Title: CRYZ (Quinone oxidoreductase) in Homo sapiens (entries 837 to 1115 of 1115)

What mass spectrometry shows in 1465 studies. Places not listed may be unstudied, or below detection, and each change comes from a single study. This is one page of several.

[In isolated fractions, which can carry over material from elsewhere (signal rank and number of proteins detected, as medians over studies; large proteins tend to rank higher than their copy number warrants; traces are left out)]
- MHCCLM3 cells, extracellular vesicles: no. 55 of 1500 (1 study)
- retina, lysis buffer extract: no. 130 of 4400 (1 study)
- glomerulus, cellular fraction: no. 110 of 2300 (1 study)
- liver, low-speed pellet: no. 150 of 3600 (1 study)
- K562 cells, mitochondria soluble fraction: no. 140 of 2200 (1 study)
- liver, RIPA-soluble fraction: no. 150 of 2200 (1 study)
- kidney tubulointerstitium, cellular fraction: no. 150 of 2000 (1 study)
- U2OS cells, mitochondrial membranes: no. 200 of 3600 (1 study)
- IMR-90 cells, soluble fraction: no. 310 of 7100 (1 study)
- K562 cells, mitochondria: no. 220 of 3100 (1 study)
- MHCC97L cells, extracellular vesicles: no. 150 of 1500 (1 study)
- liver, S9 fraction: no. 120 of 850 (1 study)
- LS1034 cells, culture medium: no. 330 of 5700 (1 study)
- retinal pigment epithelium, mitochondria-enriched fraction: no. 300 of 4100 (1 study)
- brain microvascular endothelial cells, culture medium: no. 200 of 1700 (1 study)
- liver, mitochondria: no. 100 of 480 (1 study)
- primary hepatocytes, culture medium: no. 140 of 870 (1 study)
- kidney organoids, extracellular matrix: no. 290 of 3500 (1 study)
- SH-SY5Y cells, mitochondria: no. 280 of 3000 (1 study)
- metastatic melanoma tissue, extracellular vesicles: no. 400 of 6000 (1 study)
- brain, total lysate: no. 170 of 1100 (1 study)
- iPSC-derived astrocytes, culture medium: no. 300 of 3100 (1 study)
- MIA PaCa-2 cells, soluble fraction: no. 240 of 2000 (1 study)
- LoVo cells, culture medium: no. 260 of 2100 (1 study)
- BEAS-2B cells, nucleus: no. 350 of 3600 (1 study)
- retina, RIPA buffer extract: no. 420 of 4600 (1 study)
- substantia nigra, synaptosomes: no. 210 of 1100 (1 study)
- fibroblasts, mitochondria: no. 350 of 2300 (1 study)
- kidney organoids, cellular fraction: no. 460 of 4100 (1 study)
- COLO 205 cells, culture medium: no. 350 of 2200 (1 study)
- urine, extracellular vesicles: no. 390 of 2700 (3 studies, 350 to 620)
- angular gyrus, Sarkosyl-soluble fraction: no. 480 of 4000 (1 study)
- HT-29 cells, culture medium: no. 360 of 2200 (1 study)
- fibroblasts, mitochondria-enriched membranes: no. 430 of 3100 (1 study)
- blood, depleted of abundant proteins: no. 260 of 1100 (1 study)
- amniotic epithelial cells, culture medium: no. 240 of 890 (1 study)
- MIHA cells, extracellular vesicles: no. 330 of 1800 (1 study)
- liver, RIPA-insoluble fraction: no. 320 of 1600 (1 study)
- RKO cells, culture medium: no. 380 of 2200 (1 study)
- Huh7 cells, culture medium: no. 310 of 1400 (1 study)
- induced pluripotent stem cells, mitochondria-enriched membranes: no. 480 of 3300 (1 study)
- liver, microsomes: no. 520 of 3800 (1 study)
- amniotic mesenchymal stem cells, culture medium: no. 270 of 970 (1 study)
- colorectal cancer cell lines, culture medium: no. 550 of 4100 (1 study)
- K562 cells, NP-40-soluble fraction: no. 640 of 5400 (1 study)
- HEK293 cells, mitochondria: no. 470 of 2900 (7 studies, 310 to 1300)
- U2OS cells, mitochondria-enriched membranes: no. 550 of 3900 (1 study)
- lung cancer cell lines, culture medium: no. 580 of 4100 (1 study)
- frontal cortex, aggregate-depleted supernatant: no. 360 of 1500 (1 study)
- SW480 cells, culture medium: no. 650 of 5100 (1 study)
- angular gyrus, sarkosyl-insoluble fraction: no. 790 of 7500 (1 study)
- MEG-01 cells, secretome: no. 440 of 2300 (1 study)
- pancreatic cancer cell lines, culture medium: no. 590 of 4100 (1 study)
- skin, cellular extract: no. 360 of 1500 (1 study)
- BEAS-2B cells, cytoplasm: no. 570 of 3800 (1 study)
- aorta, heparin cation exchange peak: no. 400 of 1900 (1 study)
- MOLM-13 cells, mitochondria: no. 450 of 2100 (1 study)
- HAP1 cells, mitochondria: no. 520 of 2700 (1 study)
- hippocampus, RIPA buffer extract: no. 640 of 4200 (1 study)
- aorta, whole extract: no. 460 of 2000 (1 study)
- hippocampus, lysis buffer extract: no. 670 of 4300 (1 study)
- amniotic fluid, extracellular vesicles: no. 610 of 3400 (3 studies, 560 to 670)
- cerebral cortex, synaptoneurosomes: no. 780 of 5400 (1 study)
- LNCaP cells, extracellular vesicles: no. 660 of 3800 (1 study)
- aorta, anion exchange late peak: no. 440 of 1700 (1 study)
- engineered vascular tissue, ECM-enriched extract (guanidine): no. 970 of 7800 (1 study)
- spinal cord, synaptoneurosomes: no. 820 of 5500 (1 study)
- cancer-associated fibroblasts, culture medium: no. 720 of 4100 (1 study)
- iPSC-derived cardiomyocytes, culture medium: no. 450 of 1500 (1 study)
- foreskin fibroblasts, cytoplasm: no. 880 of 5900 (1 study)
- LAPC-4 cells, extracellular vesicles: no. 890 of 5600 (1 study)
- MIA PaCa-2 cells, membranes: no. 570 of 2300 (1 study)
- engineered vascular tissue, soluble extract: no. 1100 of 8100 (1 study)
- MDA-MB-231 cells, culture medium: no. 650 of 2700 (1 study)
- PANC-1 cells, culture medium: no. 670 of 2800 (1 study)
- myotubes, culture medium: no. 630 of 2500 (1 study)
- lung, soluble fraction: no. 610 of 2300 (1 study)
- A549 cells, culture medium: no. 680 of 2900 (2 studies, 390 to 980)
- virions (Human betaherpesvirus 5 with Homo sapiens): no. 670 of 2800 (1 study)
- appendix, lysosome-enriched fraction: no. 600 of 2100 (1 study)
- MDA-MB-468 cells, culture medium: no. 630 of 2400 (1 study)
- iPSC-derived cortical neurons, insoluble fraction: no. 730 of 3200 (1 study)
- COLO 205 cells, extracellular vesicles: no. 600 of 2100 (1 study)
- HEK293T cells, mitochondria: no. 690 of 2800 (3 studies, 270 to 730)
- HPDE cells, culture medium: no. 580 of 2000 (1 study)
- A549 cells, late endosomes (Homo sapiens with Influenza A virus): no. 1100 of 7200 (1 study)
- K562 cells, mitochondria insoluble fraction: no. 690 of 2700 (1 study)
- HEK293F cells, microsomes: no. 800 of 3500 (1 study)
- HEK293F cells, cytoplasm: no. 1000 of 5700 (1 study)
- breast adipose tissue, extracellular vesicles: no. 660 of 2300 (1 study)
- 16HBE14o- cells, microvesicles: no. 860 of 3800 (1 study)
- glioblastoma cells, culture medium: no. 680 of 2300 (2 studies, 670 to 690)
- HEK293 cells, soluble fraction: no. 940 of 4300 (1 study)
- C-33 A cells, cytoplasm: no. 690 of 2300 (1 study)
- Jurkat cells, extracellular vesicles: no. 930 of 4100 (2 studies, 860 to 1000)
- pancreatic ductal adenocarcinoma cells, secretome: no. 820 of 3100 (1 study)
- brain white matter, myelin: no. 1000 of 4600 (1 study)
- HCT116 cells, cytoplasm: no. 850 of 3200 (1 study)
- HUVEC, culture medium: no. 840 of 3100 (1 study)
- pancreatic cancer cell lines, cell surface: no. 920 of 3600 (1 study)
- MDA-MB-231 cells, membranes: no. 1000 of 4300 (1 study)
- PC-3 cells, membranes: no. 1100 of 4600 (1 study)
- Huh7 cells, cytoplasm: no. 1300 of 5700 (1 study)
- white matter, extracellular vesicles: no. 1000 of 3500 (1 study)
- neuroblastoma xenograft, plasma membrane: no. 1100 of 4200 (1 study)
- fibroblasts, cytosol: no. 1400 of 6100 (1 study)
- A549 cells, early endosomes (Homo sapiens with Influenza A virus): no. 1500 of 7400 (1 study)
- iPSC-derived astrocytes, extracellular vesicles: no. 1100 of 3600 (1 study)
- iPSC-derived astrocytes, extracellular vesicles (Homo sapiens with JC polyomavirus): no. 1100 of 3600 (1 study)
- fibroblasts, cytosol (Homo sapiens with Murine respirovirus): no. 1400 of 5900 (1 study)
- fibroblasts, organelles: no. 1700 of 6700 (1 study)
- fibroblasts, organelles (Homo sapiens with Murine respirovirus): no. 1700 of 6700 (1 study)
- iPSC-derived cardiac fibroblast matrix, decellularized extracellular matrix: no. 1700 of 5700 (1 study)

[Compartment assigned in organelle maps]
- mitochondrion (UniProt gives cytoplasm): Flp-In 293 cells, MRC-5 cells, fibroblasts, U2OS cells, liver, HEK293 cells, SGBS adipocytes, iNeurons, A549 cells

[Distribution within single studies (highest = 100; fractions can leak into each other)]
- kidney cancer cell lines 100, autonomic ganglia cancer cell lines 86, endometrium cancer cell lines 44, biliary tract cancer cell lines 44, down to urinary tract cancer cells 20
- MDA-MB-468 cells 100, HCC1599 cells 85, HCC2157 cells 82, BT-549 cells 70, down to SUM185PE cells 38
- hepatocytes 100, Kupffer cells 15, liver sinusoidal endothelial cells 3, hepatic stellate cells 2
- A-498 cells 100, ACHN cells 85, Caki-2 cells 48, Caki-1 cells 40, down to ECRF24 cells 18
- T47D cells 100, HCC1937 cells 60, MCF7 cells 50, MDA-MB-415 cells 36, down to BT-20 cells 2
- HL-60 cells 100, SD-1 cells 76, RS4;11 cells 69, KG-1 cells 61, down to OCI-AML2 cells 12
- G-361 cells 100, SK-MEL-3 cells 68, RPMI-7951 cells 68, SK-MEL-1 cells 56, down to SH-4 cells 40
- CCRF-SB cells 100, COG-LL-356h cells 81, TALL-104 cells 69, MN-60 cells 63, down to NALM-16 cells 20
- KYSE-270 cells 100, SU.86.86 cells 43, COR-L24 cells 39, TT cells 25
- AsPC-1 cells 100, PL45 cells 52, MIA PaCa-2 cells 28, Hs 766T cells 11
- NUGC cells 100, MKN cells 93, HFE cells 36
- SK-N-AS cells 100, Jurkat cells 37, CAL-33 cells 19, HEK293T cells 12
- U2OS cells 100, RPE1 cells 93, HCT116 cells 53, HEK293T cells 48
- PLC/PRF/5 cells 100, Huh7 cells 54, HuH-1 cells 54, HepG2 cells 52, down to SNU-182 cells 11
- K562 cells 100, NCI-H2030 cells 89, SK-MEL-147 cells 75, Jurkat cells 67, down to NCI-H1975 cells 9
- AsPC-1 cells 100, Panc 10.05 cells 46, MIA PaCa-2 cells 38, PANC-1 cells 28, down to SW1990 cells 10
- HepG2 cells 100, A549 cells 78, GAMG cells 68, RKO cells 64, down to MCF7 cells 21
- PLC/PRF/5 cells 100, HuH-1 cells 54, Huh7 cells 54, HepG2 cells 52, down to SNU-182 cells 11
- NCI-H23 cells culture medium 100, NCI-H1437 cells culture medium 13, NCI-H1975 cells culture medium 11
- JHOC-5 cells 100, OVSAHO cells 98, A2780 cells 53, KURAMOCHI cells 51, down to NIH:OVCAR-3 cells 26
- terminal ileum 100, distal colon 28, proximal colon 26
- fractions of HEK293T cells: whole 100, SEC61b-positive ER membrane vesicles 72, microsomes 50
- fractions of MDA-MB-231 cells: motile vesicles 100, blebbisomes 67, large extracellular vesicles 36, small extracellular vesicles 17

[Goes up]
- PeS-9 (4 µM, 48 h) vs DMSO vehicle, in human 22Rv1 prostate cancer cells: 1.5× (n=3)
- 22Rv1 prostate cancer cells vs benign RWPE-1 cells, both in MEM, in human 22Rv1 prostate cancer cells vs human RWPE-1 benign prostate epithelial cells: 2.9× (n=3)
- TWS119 (7 µmol/L) vs DMSO, in chronically stimulated human primary CD8+ T cells expanded in culture: 2.3× (n=3)
- subarachnoid hemorrhage vs control, in cerebrospinal fluid from human patients: 1.4× (n=4)
- conversion into adipocyte-like cells vs non-converted fibroblasts, in normal human dermal fibroblasts cultured in vitro: 3.5× (n=6)
- 30 days of differentiation vs undifferentiated stem cells, in human neocortex-derived neuroepithelial stem cell cultures: 1.7× (n=3)
- 60 days of differentiation vs undifferentiated stem cells, in human neocortex-derived neuroepithelial stem cell cultures: 1.6× (n=3)
- 90 days of differentiation vs undifferentiated stem cells, in human neocortex-derived neuroepithelial stem cell cultures: 1.7× (n=3)
- 120 days of differentiation vs undifferentiated stem cells, in human neocortex-derived neuroepithelial stem cell cultures: 2.1× (n=2)
- rosiglitazone vs solvent control, in adipocytes differentiated in culture from stromal vascular fraction cells of human subcutaneous adipose tissue: 1.6× (n=7)
- doxycycline-induced EWSR1-FLI1 knockdown vs untreated, in human EW-7 Ewing sarcoma cells with doxycycline-inducible EWSR1-FLI1 shRNA: 1.5× (n=3)
- gefitinib-resistant HCC827/GR vs parental HCC827, in human HCC827 lung adenocarcinoma cells: 2.2× (n=3)
- day 12 of hepatogenic differentiation vs day 0 undifferentiated, in human induced pluripotent stem cells undergoing hepatogenic differentiation: 1.8× (n=4)
- day 12 of HC3X differentiation vs day 0 undifferentiated, in human induced pluripotent stem cells undergoing hepatogenic differentiation: 3.1× (n=4)
- day 20 of HC3X differentiation vs day 0 undifferentiated, in human induced pluripotent stem cells undergoing hepatogenic differentiation: 2.9× (n=4)
- sodium butyrate plus IL-5 (5 days) vs undifferentiated, in human HL-60 clone 15 cells: 1.6× (n=4)
- narciclasine (24 h) vs DMSO, in human HMC3 microglial cells: 1.5× (n=3)
- Torin2 (24 h) vs DMSO, in human HMC3 microglial cells: 2.1× (n=3)
- poliovirus (3 h) vs mock, in polysomes isolated from human Huh7 cells: 2.4× (n=3)
- day 7 vs day 0 of differentiation, in human imBMEP-A immortalized bone marrow erythroid progenitor cells: 1.9× (n=8)
- replicative senescent vs proliferative, in NP-40-insoluble fraction of human IMR90 lung fibroblasts: 1.8× (n=4)
- replicative senescent vs proliferative, both ATP-supplemented, in NP-40-insoluble fraction of human IMR90 lung fibroblasts: 1.6× (n=4)
- induced hepatocytes vs iPSCs, both control, in induced hepatocytes differentiated from human iPSCs in culture vs human induced pluripotent stem cells: 2.4× (n=5)
- day 40 neurons vs undifferentiated iPSCs, in human iPSC-derived NGN2-induced glial-free excitatory neurons (igNeurons) differentiated from iPSCs: 2.8× (n=3)
- day 60 vs day 5 of maturation, wild type, in human iPSC-derived cardiomyocytes: 3.3× (n=3)
- day 60 vs day 5 of maturation, cTnC D65A mutant, in human iPSC-derived cardiomyocytes: 3.2× (n=3)
- day 13 of differentiation vs day 0 iPSCs, in human Ff-I01 iPSCs differentiated into hepatocyte-like cells in 2D culture: 1.7× (n=3)
- day 17 of differentiation vs day 0 iPSCs, in human Ff-I01 iPSCs differentiated into hepatocyte-like cells in 2D culture: 3.7× (n=2)
- day 21 of differentiation vs day 0 iPSCs, in human Ff-I01 iPSCs differentiated into hepatocyte-like cells in 2D culture: 3.6× (n=3)
- apical-out suspension culture vs Matrigel culture, both in differentiation medium for 6 days, in human jejunal enteroids derived from adult stem cells: 2.1× (n=4)
- LNCaP prostate cancer cells vs benign RWPE-1 cells, both in MEM, in human LNCaP prostate cancer cells vs human RWPE-1 benign prostate epithelial cells: 3.9× (n=3)
- radioresistant vs parental (radiosensitive), in human MDA-MB-231 triple-negative breast cancer cells: 1.8× (n=3)
- E14 (1 µM, 18 h) vs DMSO, in human MM.1S multiple myeloma cells: 1.9× (n=4)
- neural progenitor cells vs pluripotent stem cells, in neural progenitor cells differentiated from human induced pluripotent stem cells vs human induced pluripotent stem cells: 1.5× (n=6)
- RMC-7977 (168 h) vs DMSO, in human PANC-1 pancreatic cancer cells: 1.5× (n=3)
- day 59 duct-like organoids vs day 13 pancreatic progenitors, in pancreatic cells differentiated in vitro from human embryonic stem cell line HUES8: 1.7× (n=3)
- 5 uM brequinar (7 days) vs DMSO, in human PaTu-8902 pancreatic cancer cells: 1.3× (n=3)
- PC3 prostate cancer cells vs benign RWPE-1 cells, both in MEM, in human PC3 prostate cancer cells vs human RWPE-1 benign prostate epithelial cells: 7.5× (n=3)
- day 8 vs day 0 of neuronal induction, 2D culture, in human ReNcell neural stem cells differentiated into neurons: 2× (n=2)
- day 18 vs day 0 of neuronal induction, 2D culture, in human ReNcell neural stem cells differentiated into neurons: 2.4× (n=2)
- day 3 vs day 0 of neuronal induction, 3D culture, in human ReNcell neural stem cells differentiated into neurons: 1.5× (n=2)
- day 8 vs day 0 of neuronal induction, 3D culture, in human ReNcell neural stem cells differentiated into neurons: 1.8× (n=2)
- day 18 vs day 0 of neuronal induction, 3D culture, in human ReNcell neural stem cells differentiated into neurons: 1.9× (n=2)
- retinoic acid then retinoic acid plus TPA in 10% FBS for 6 days vs undifferentiated, in human SH-SY5Y neuroblastoma cells: 1.6× (n=3)
- doxycycline-induced EWSR1-FLI1 knockdown vs untreated, in human SK-ES-1 Ewing sarcoma cells with doxycycline-inducible EWSR1-FLI1 shRNA: 1.7× (n=3)
- 8 days vs 0 min of differentiation, in human pluripotent stem cells differentiating into cerebral organoids: 1.5× (n=4)
- SW620 vs SW480 cells, in human SW620 colorectal adenocarcinoma cells vs human SW480 colorectal adenocarcinoma cells: 1.6× (n=3)
- early-onset Alzheimer's disease vs age-matched cognitively unimpaired younger controls, in post-mortem middle temporal lobe grey matter from human donors: 1.6× (n=11)
- U266 EVs vs MM.1s EVs, in extracellular vesicles from human U266 multiple myeloma cells vs extracellular vesicles from human MM.1s multiple myeloma cells: quantified only in U266 EVs (n=3)
- reconditioning with whole blood vs decellularized, in tissue-engineered human veins: 2.8× (n=15)

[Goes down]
- dBET6-resistant vs parental, in human A1847 ovarian cancer cells: 1.7× (n=4)
- thalidomide-degrader-resistant vs parental, in human A1847 ovarian cancer cells: 1.6× (n=4)
- term vs second trimester gestation, in extracellular vesicles isolated from human amniotic fluid: 3.2× (n=6)
- SARS-CoV-2 infection vs mock, in primary human brain astrocytes cultured from healthy cortical tissue: 1.6× (n=3)
- HIV-1 and SARS-CoV-2 co-infection vs mock, in primary human brain astrocytes cultured from healthy cortical tissue: 2× (n=3)
- EBV infection (2 days) vs uninfected, in primary B cells isolated from human peripheral blood and cultured: 1.7× (n=3)
- EBV infection (4 days) vs uninfected, in primary B cells isolated from human peripheral blood and cultured: 3× (n=3)
- EBV infection (7 days) vs uninfected, in primary B cells isolated from human peripheral blood and cultured: 3.1× (n=3)
- EBV infection (14 days) vs uninfected, in primary B cells isolated from human peripheral blood and cultured: 2.3× (n=3)
- EBV infection (28 days) vs uninfected, in primary B cells isolated from human peripheral blood and cultured: 1.6× (n=3)
- alpha variant SARS-CoV-2 (7 days) vs not infected, in human Calu-3 lung adenocarcinoma cells: 1.4× (n=3)
- 96 h after BCR stimulation vs before stimulation, in primary chronic lymphocytic leukemia B cells from peripheral blood of patients, cultured ex vivo: 1.7× (n=6)
- neurons vs neural progenitor cells, in cortical neurons differentiated from human induced pluripotent stem cells vs neural progenitor cells differentiated from human induced pluripotent stem cells: 3.6× (n=6)
- Barrett's esophagus vs normal esophagus, in esophageal biopsies from humans: 8.8× (n=5)
- invasive carcinoma vs FOXJ1-negative epithelium, in laser-microdissected epithelial cells from human fallopian tube lesions and high-grade serous carcinoma: 2.9× (n=6)
- GTPBP8 knockout vs wild type, in mitochondria isolated from human HEK293 cells: 2× (n=3)
- PNPLA3-I148M vs wild-type PNPLA3, in human Hep3B hepatoma cells with endogenous PNPLA3 (HiBiT-tagged): 1.3× (n=8)
- 25 µM mitragynine (24 h) vs DMSO vehicle, in human HT-29 colorectal adenocarcinoma cells: 1.7× (n=5)
- 50 µM mitragynine (24 h) vs DMSO vehicle, in human HT-29 colorectal adenocarcinoma cells: 1.7× (n=5)
- FAM134A/C double knockout vs wild type, in day-12 induced neurons derived from human H9 embryonic stem cells: 9.6× (n=3)
- FAM134A/B/C triple knockout vs wild type, in day-12 induced neurons derived from human H9 embryonic stem cells: 22× (n=3)
- FAM134A/B/C and TEX264 quadruple knockout vs wild type, in day-12 induced neurons derived from human H9 embryonic stem cells: 22× (n=3)
- FAM134A/B/C, TEX264 and CCPG1 quintuple knockout vs wild type, in day-12 induced neurons derived from human H9 embryonic stem cells: 21× (n=3)
- penta ER-phagy receptor knockout vs wild type, in human H9 embryonic stem cell-derived induced neurons at day 20 of differentiation: 20× (n=4)
- aneurysm tissue without thrombus vs control aorta, in infrarenal abdominal aorta tissue from human adults: 1.5× (n=5)
- 1000 nM PTN vs untreated, in human iPSC-derived microglia-like cells: 2.5× (n=4)
- day 28 of neuronal differentiation vs undifferentiated iPSCs, in human KOLF2.1J iPSCs differentiated into neurons in culture: 1.5× (n=5)
- day 4 of differentiation vs day 0 iPSCs, in human Ff-I01 iPSCs differentiated into hepatocyte-like cells in 2D culture: 1.6× (n=2)
- day 7 of differentiation vs day 0 iPSCs, in human Ff-I01 iPSCs differentiated into hepatocyte-like cells in 2D culture: 1.6× (n=3)
- chronic BRAF-inhibitor resistant vs parental, both DMSO-treated, in human K029A melanoma cells: 2× (n=3)
- chromophobe renal cell carcinoma tumour vs adjacent healthy kidney tissue, in adjacent non-tumour kidney tissue from patients with chromophobe renal cell carcinoma: 5.5× (n=10)
- hepatocellular carcinoma tumor vs adjacent non-tumor tissue, in liver tissue from patients with hepatocellular carcinoma: 2.3× (n=124)
- lymphocyte-rich hepatocellular carcinoma vs adjacent normal tissue, in formalin-fixed paraffin-embedded liver tissue from patients with hepatocellular carcinoma: 2.1× (n=13)
- squamous cell carcinoma vs adenocarcinoma, in early-stage non-small cell lung cancer tumours: 1.4× (n=32)
- large cell carcinoma vs adenocarcinoma, in early-stage non-small cell lung cancer tumours: 1.4× (n=22)
- large cell neuroendocrine carcinoma vs adenocarcinoma, in early-stage non-small cell lung cancer tumours: 1.6× (n=10)
- squamous cell carcinoma vs adenocarcinoma, in primary non-small cell lung tumours from patients: 1.6× (n=24)
- MDA-MB-231 triple-negative breast cancer cells vs non-tumorigenic MCF-10A cells, in human MDA-MB-231 breast cancer cells vs human MCF-10A breast epithelial cells: 2.4× (n=9)
- TA shRNA knockdown vs wild type (10 days), in human MKL-1 Merkel cell carcinoma cells: 1.6× (n=3)
- wild-type COX4I1 cDNA vs empty vector, in mitochondria isolated from COX4I1-knockout human MOLM-13 leukemia cells: 1.3× (n=3)
- M1 polarization (LPS + IFN-gamma) vs M2 polarization (IL-4 + IL-13), in in vitro polarized macrophages derived from blood monocytes of healthy donors: 1.8× (n=3)
- CAF-induced MDSC vs immature dendritic cells, in monocyte-derived myeloid cells from healthy human blood donors: 6.2× (n=3)
- pancreatic ductal adenocarcinoma vs normal, in formalin-fixed paraffin-embedded pancreas tissue from people: 2× (n=9)
- fragile X syndrome vs control, in neurons differentiated from human pluripotent stem cells: 1.5× (n=4)
- signet ring carcinoma cells vs non-cancerous epithelial cells, in laser-microdissected cells from formalin-fixed prostate tissue of a patient with signet ring cell carcinoma: 5.1× (n=3)
- ZNF217 knockout vs wild type, in human RC-K8 lymphoma cell clones: 2.3× (n=4)
- 48 h after enzymatic dissociation vs undissociated monolayer, in human induced pluripotent stem cell-derived retinal pigment epithelium monolayers: 1.3× (n=3)
- palbociclib alone (enlarged) vs palbociclib plus Torin1 for 6 days, in human RPE1 cells arrested in G1 with palbociclib: 1.4× (n=3)
- differentiated vs undifferentiated, wild type, in human SH-SY5Y neuroblastoma cells: 1.9× (n=3)
- psoriatic lesional skin vs healthy skin, in skin biopsies of human volunteers and psoriasis patients: 1.5× (n=5)
- 7 days after wounding vs 1 day after wounding, in full-thickness skin biopsies from leg wounds of healthy older adults: 1.6× (n=14)
- periprosthetic joint infection vs non-infectious arthroplasty failure, in sonicate fluid from arthroplasty components removed at revision surgery from people: 1.9× (n=24)
- MZ1-resistant vs parental, in human SUM159 breast cancer cells: 2.5× (n=4)
- GPX1 shRNA knockdown vs non-targeting control shRNA, in human T-5H-FC#1 myxoid liposarcoma model cells transduced with lentiviral shRNA, grown as adherent monolayer cultures: 2.1× (n=3)
- 2-bromopalmitate vs DMSO vehicle, in PMA-differentiated human THP-1 macrophages stimulated with LPS and IFNγ for 3 h: 1.7× (n=3)
- CPSF6 knockdown vs non-silencing control, both at 37 °C, in human U-2 OS osteosarcoma cells: 1.6× (n=4)
- CPSF6 knockdown vs non-silencing control, both at 32 °C, in human U-2 OS osteosarcoma cells: 1.5× (n=4)
- CPSF6 knockdown vs non-silencing control, both at 39 °C, in human U-2 OS osteosarcoma cells: 1.5× (n=4)
- olaparib vs DMSO, both ARH3 knockout with 90 min H2O2, in chromatin fraction of human U2OS ARH3 knockout cells: 1.8× (n=4)

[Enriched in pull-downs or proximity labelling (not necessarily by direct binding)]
- HA lysosome IP vs FLAG control IP, both DMSO-treated, in lysosome immunoprecipitates (LysoIP, HA-tagged) from patient-derived glioblastoma stem-like cells vs FLAG-tag control immunoprecipitates from patient-derived glioblastoma stem-like cells: 2.5× (n=4)
- COX4-FLAG pull-down vs untagged control, in anti-FLAG pull-downs from human HEK293 cells: 2× (n=3)
- 10 µM P4:30 probe vs DMSO without probe, in streptavidin pull-downs of probe-labeled proteins from HEK293 cell lysate: quantified only in P4:30 probe (n=4, technical repeats)
- AFG3L2-His pull-down vs cells without His-tagged bait, in anti-His pull-downs from human HEK293T Flp-In T-REx cells after DSP cross-linking and digitonin lysis: 2.4× (n=4)
- UltraID-MALT1 wild type vs UltraID-P2A-MALT1 control, in streptavidin pull-downs of biotin-labelled proteins from MALT1-knockout Jurkat cells reconstituted with UltraID constructs: quantified only in UltraID-MALT1 wt (n=3)
- TLR7 probe vs IgG control, in streptavidin pull-downs of cell-surface proximity-labelled human MEL562 melanoma cells: 34× (n=3)

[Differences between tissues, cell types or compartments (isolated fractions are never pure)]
- density fraction 4 (endo-lysosomal-enriched EVs) vs fraction 1 (plasma membrane-enriched EVs), in extracellular vesicles isolated by density gradient from postmortem brain tissue of individuals with Alzheimer's disease: 2.1× lower (n=8)
- density fraction 7 (mitochondria-enriched EVs) vs fraction 4 (endo-lysosomal-enriched EVs), in extracellular vesicles isolated by density gradient from postmortem brain tissue of individuals with Alzheimer's disease: 2× higher (n=8)
- immune-enriched vs tumor-enriched cellular neighborhood, in archival FFPE triple-negative breast cancer tissue, laser-microdissected cellular neighborhoods: 1.6× lower (n=4)
- isolated cerebral vessels vs bulk cortical tissue, in cortical brain tissue of healthy adult humans: 1.8× lower (n=4)
- cortical plate vs ventricular zone, in microdissected layers of human developing neocortex: 4.8× lower (n=4, technical repeats)
- nucleus vs cytoplasm in mock-infected cells, in Homo sapiens cultured cells: 7.6× lower (n=4)
- supermeres vs extracellular vesicle pellet, 3D culture, in conditioned medium of human DiFi colorectal cancer cells: 3.4× lower (n=3)
- fibroblastic focus vs adjacent alveoli, in Homo sapiens: 1.8× lower (n=6)
- nuclear vs cytoplasmic fraction, mock-infected, in Homo sapiens foreskin fibroblasts: 5.3× lower (n=3)
- immortalized HCMEC/D3 cells vs primary HBMVEC, in Homo sapiens: 1.6× lower (n=3)
- microsomes vs cell lysate, in human HEK293T cells expressing cleavable epitope-tagged REEP5: 1.4× lower (n=3)
- microsomes vs cell lysate, in human HEK293T cells expressing cleavable epitope-tagged SEC61b: 2.1× lower (n=3)
- hepatic stellate cells vs hepatocytes, in Homo sapiens: 28× lower (n=3)
- HepG2 cells vs PH5CH hepatocytes, in Homo sapiens: 3.1× higher (n=3)
- HLE cells vs PH5CH hepatocytes, in Homo sapiens: 2.5× higher (n=3)
- HT-29 cells vs iPSCs, in Homo sapiens: 1.4× higher (n=3)
- Huh-7 Lunet hepatoma cells vs HEK293 cells, in Homo sapiens: 2.8× higher (n=4)
- KURAMOCHI vs OVSAHO cells, in Homo sapiens: 1.9× lower (n=6)
- KURAMOCHI vs NIHOVCAR3 cells, in Homo sapiens: 1.9× higher (n=6)
- KURAMOCHI vs CAOV3 cells, in Homo sapiens: 1.7× higher (n=6)
- liver sinusoidal endothelial cells vs hepatocytes, in Homo sapiens: 35× lower (n=3)
- MoVes vs small EVs, in extracellular vesicles from human MDA-MB-231 breast cancer cells: 6.1× higher (n=3)
- monocytes vs CD8+ T cells, in Homo sapiens: 6.5× lower (n=4)
- stroma vs tumor epithelium, in Homo sapiens: 2.4× lower (n=15)
- PC3 vs 22RV1 cells, both vehicle controls in full medium, in Homo sapiens: 4.9× higher (n=2)
- RKO cells vs iPSCs, in Homo sapiens: 1.4× higher (n=3)
- SCC-25 cells vs HSC-6 cells, in Homo sapiens: 3.5× higher (n=3)